== Homo sapiens Protein TALPID3 (KIAA0586) ==

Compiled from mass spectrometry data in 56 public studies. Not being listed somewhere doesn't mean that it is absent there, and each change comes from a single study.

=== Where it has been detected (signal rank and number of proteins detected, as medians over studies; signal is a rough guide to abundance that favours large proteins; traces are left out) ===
- colon cancer cells [#58 of 6100 (1 study)]
- heart left ventricle [#1700 of 5500 (1 study)]
- HEK293T cells [#3600 of 7600 (5 studies, 3500 to 6800)]
- iPSC-derived macrophages [#4400 of 9100 (1 study)]
- melanoma [#4100 of 7300 (1 study)]
- blastocyst [#3900 of 5800 (1 study)]
- MDA-MB-231 cells [#5000 of 8600 (2 studies, 5000 to 5100)]
- Jurkat cells [#5000 of 8100 (2 studies, 4400 to 5600)]
- Mast97 cells [#5200 of 8700 (1 study)]
- MAST109 cells [#5400 of 8700 (1 study)]
- D283 Med cells [#5700 of 9600 (1 study)]
- HEK293 cells [#5600 of 9000 (2 studies, 3700 to 7400)]
- LM2 cells [#5000 of 7100 (1 study)]
- cancer cell lines [#5000 of 7300 (1 study)]
- induced pluripotent stem cells [#5500 of 8800 (2 studies, 4900 to 6200)]
- 1321N1 cells [#6200 of 11000 (1 study)]
- HAP1 cells [#5300 of 7800 (2 studies, 4700 to 6000)]
- SH-SY5Y cells [#5600 of 8700 (1 study)]
- OCI-Ly1 cells [#5400 of 7900 (1 study)]
- Huh7 cells [#6400 of 11000 (1 study)]
- SEM cells [#5600 of 8100 (1 study)]
- embryoid bodies [#6400 of 9500 (1 study)]
- KCNR cells [#6100 of 8700 (1 study)]
- HCT116 cells [#6900 of 11000 (1 study)]
- SK-MEL-28 cells [#6900 of 11000 (1 study)]
- MDA-MB-468 cells [#7000 of 11000 (1 study)]
- iPSC-derived cardiomyocytes [#7100 of 11000 (1 study)]

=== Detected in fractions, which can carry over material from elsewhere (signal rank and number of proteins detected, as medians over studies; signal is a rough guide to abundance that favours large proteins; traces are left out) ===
- T47D cells, mitochondria [#400 of 2100 (1 study)]

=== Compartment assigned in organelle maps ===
- cytosol, including cytoskeleton [HCC827 cells, NCI-H322 cells, U251 cells]
- cytosol [NCI-H1975 cells, NCI-H2009 cells, NCI-H727 cells]

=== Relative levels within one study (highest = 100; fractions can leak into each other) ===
- fractions of HEK293T cells: REEP5-positive ER membrane vesicles 100, microsomes 21, whole 20

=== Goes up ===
- gefitinib-resistant HCC827/GR vs parental HCC827 — human HCC827 lung adenocarcinoma cells — 3.6-fold (n=3)
- MG132 (from 2 h after infection) vs no MG132, in vaccinia virus infection at 12 h — human HFFF-TERT fibroblasts — 1.9-fold (n=3)
- PLD3 knockout vs wild type — human HMC3 microglia cells — 1.6-fold (n=3)
- 8 uM Bortezomib (4 h) vs untreated, proliferative cells — human IMR90 lung fibroblasts — 1.5-fold (n=4)
- 8 uM Bortezomib (4 h) vs untreated, senescent cells — human IMR90 lung fibroblasts — 1.6-fold (n=4)
- large cell neuroendocrine carcinoma vs adenocarcinoma — early-stage non-small cell lung cancer tumours — 1.4-fold (n=10)
- 100 nM carfilzomib (4 h) vs DMSO — human OPM2 multiple myeloma cells — 1.6-fold (n=3)
- 3 nM carfilzomib (16 h) vs DMSO — human OPM2 multiple myeloma cells — 1.8-fold (n=3)

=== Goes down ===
- gefitinib (48 h) vs untreated, both with control siRNA — human A431 epidermoid carcinoma cells — 1.4-fold (n=3)
- A. baumannii outer membrane vesicles (100 μg/ml, 3 h) vs PBS — human A549 lung epithelial cells — 1.7-fold (n=5)
- PCM554 vs control — human colon cancer epithelial cells in culture — 4.3-fold (n=3)
- Torin plus ATR inhibitor vs Torin alone — cultured human cells (FamB set) — 1.4-fold (n=4)
- YRDC knockdown vs control knockdown, both in high threonine medium — human GSC456 glioblastoma stem cells — 1.4-fold (n=4)
- chronic heat stress 39 °C for 4 days vs 37 °C, Hsp90α knockout — human HEK293T cells — 1.8-fold (n=3)
- narciclasine (24 h) vs DMSO — human HMC3 microglial cells — 3.3-fold (n=3)
- RSL3 vs vehicle (DMSO) — human HT-1080 fibrosarcoma cells — 1.7-fold (n=3)
- serum starvation (0.01% FBS, 1 day) vs complete medium — proliferative early-passage human IMR90 lung fibroblasts — quantified only in untreated (n=3)
- day 1 vs day 0 of neuronal differentiation — H9 human embryonic stem cells differentiating into induced neurons by NGN2 induction — 1.6-fold (n=2)
- day 2 vs day 0 of neuronal differentiation — H9 human embryonic stem cells differentiating into induced neurons by NGN2 induction — 1.8-fold (n=2)
- day 4 vs day 0 of neuronal differentiation — H9 human embryonic stem cells differentiating into induced neurons by NGN2 induction — 2.3-fold (n=2)
- day 6 vs day 0 of neuronal differentiation — H9 human embryonic stem cells differentiating into induced neurons by NGN2 induction — 2.1-fold (n=2); this study has 3 more such comparisons
- day 3 of neuronal differentiation vs undifferentiated iPSCs — human KOLF2.1J iPSCs differentiated into neurons in culture — 2.2-fold (n=5)
- day 7 of neuronal differentiation vs undifferentiated iPSCs — human KOLF2.1J iPSCs differentiated into neurons in culture — 3.1-fold (n=5)
- differentiation day 1 (24 h) vs proliferating myoblasts (day -1) — immortalized human KM155C25 skeletal muscle satellite cells — 1.9-fold (n=3)
- differentiation day 2 (48 h) vs proliferating myoblasts (day -1) — immortalized human KM155C25 skeletal muscle satellite cells — 1.6-fold (n=3)
- differentiation day 3 (72 h) vs proliferating myoblasts (day -1) — immortalized human KM155C25 skeletal muscle satellite cells — 1.6-fold (n=3)
- differentiation day 4 (96 h) vs proliferating myoblasts (day -1) — immortalized human KM155C25 skeletal muscle satellite cells — 1.7-fold (n=3)
- palbociclib (7 days) vs DMSO, in serum-containing medium — human MDA-MB-231 breast cancer cells — 2.2-fold (n=2)
- palbociclib (7 days) vs DMSO, serum-free medium for the last 24 h — human MDA-MB-231 breast cancer cells — 2-fold (n=3)
- WEHI-092 (10 µM, 24 h) vs DMSO — human MDA-MB-231 breast cancer cells — 2.4-fold (n=4)
- RMC-7977 (168 h) vs DMSO — human PANC-1 pancreatic cancer cells — 1.7-fold (n=3)
- 500 nM brequinar (24 h) vs DMSO — human PaTu-8988T pancreatic cancer cells — 1.3-fold (n=3)
- 5 uM brequinar (24 h) vs DMSO — human PaTu-8988T pancreatic cancer cells — 2-fold (n=3)
- day 3 vs day 0 of neuronal induction, 2D culture — human ReNcell neural stem cells differentiated into neurons — 1.5-fold (n=2)
- day 8 vs day 0 of neuronal induction, 2D culture — human ReNcell neural stem cells differentiated into neurons — 1.6-fold (n=2)
- day 18 vs day 0 of neuronal induction, 2D culture — human ReNcell neural stem cells differentiated into neurons — 1.4-fold (n=2)
- CTCF degradation by IAA (48 h) vs untreated — human SEM B-cell acute lymphoblastic leukemia cells carrying an auxin-inducible degron on CTCF — 1.3-fold (n=3)
- differentiation for 10 days vs undifferentiated, wild type — human SH-SY5Y neuroblastoma cells — 1.8-fold (n=3)
- hypoxia vs normoxia, both at pH 7.4 — human SW1222 colorectal cancer cells — 2-fold (n=3)
- hypoxia vs normoxia, both at pH 6.4 — human SW1222 colorectal cancer cells — 2.8-fold (n=3)
- acidic pH 6.4 vs pH 7.4, both in hypoxia — human SW1222 colorectal cancer cells — 2-fold (n=3)

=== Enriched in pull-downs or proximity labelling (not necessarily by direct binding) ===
- TYK2-TurboID vs TurboID-GFP-NES, no IFN-α2 — streptavidin pull-downs of biotinylated proteins from human MRC-5/hTERT lung fibroblasts expressing TurboID fusions — quantified only in TYK2 0 min (n=3)
- Env BioID vs negative control — BioID proximity-labelled proteins from human T-REx HEK293 cells — 5-fold (n=4)
- NS2A BioID vs negative control — BioID proximity-labelled proteins from human T-REx HEK293 cells — 8.9-fold (n=3)

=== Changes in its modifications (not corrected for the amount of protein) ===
- S1453 phosphorylation (Q9BVV6): 10% serum (10 min) vs untreated — human DLD-1 cells — 7.8-fold higher (n=4)
- S183 phosphorylation (Q9BVV6): cisplatin for 24 h vs untreated, V5 control cells — human OVCAR5 ovarian cancer cells — 1.9-fold lower (n=4)
- S183 phosphorylation (Q9BVV6): cisplatin for 24 h vs untreated, V5-CT45 cells — human OVCAR5 ovarian cancer cells — 2.9-fold lower (n=4)
- S321 phosphorylation (Q9BVV6): 30 min anti-IgM stimulation vs unstimulated, both with DMSO solvent — human BL-2 Burkitt lymphoma cells — 1.7-fold higher (n=2)
- S654 and/or S656 phosphorylation (Q9BVV6): cisplatin for 24 h vs untreated, V5-CT45 cells — human OVCAR5 ovarian cancer cells — 2-fold higher (n=4)
- S818 and/or S822 phosphorylation (Q9BVV6): cisplatin for 24 h vs untreated, V5-CT45 cells — human OVCAR5 ovarian cancer cells — 1.5-fold higher (n=4)
- S822 phosphorylation (Q9BVV6): 10% serum (10 min) vs untreated — human BT-474 cells — 1.7-fold higher (n=4)
- S822 phosphorylation (Q9BVV6): 10% serum (10 min) vs untreated — human DLD-1 cells — 2.1-fold higher (n=4)
- Y1477 phosphorylation (Q9BVV6): 10% serum (10 min) vs untreated — human DLD-1 cells — 14-fold higher (n=4)